## Daphnia magna APZ42_019805 – Short-chain specific acyl-CoA dehydrogenase, mitochondrial

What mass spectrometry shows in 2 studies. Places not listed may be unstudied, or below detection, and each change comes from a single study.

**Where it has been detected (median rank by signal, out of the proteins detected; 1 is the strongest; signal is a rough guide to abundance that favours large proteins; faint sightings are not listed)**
  whole body — no. 1100 of 4400 (1 study)
  whole organism — no. 930 of 2300 (1 study)
  gut — no. 1500 of 5000 (1 study)